## SCO1631 (Putative helicase) in Streptomyces coelicolor

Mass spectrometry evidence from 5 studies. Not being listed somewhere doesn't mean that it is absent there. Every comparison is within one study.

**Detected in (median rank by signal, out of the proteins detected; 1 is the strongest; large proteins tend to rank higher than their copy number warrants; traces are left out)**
  cultured cells; #960 of 1900 (4 studies, 210 to 1200)

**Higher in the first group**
  70S ribosome fractions from wild-type Streptomyces coelicolor A3(2) cells | tetracycline (0.25 µg/ml, 2 h) vs untreated, in wild type | 3.9-fold (n=4)

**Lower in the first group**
  70S ribosome fractions from Streptomyces coelicolor A3(2) wblC deletion mutant cells vs 70S ribosome fractions from wild-type Streptomyces coelicolor A3(2) cells | wblC deletion vs wild type, both treated with tetracycline | 4.4-fold (n=4)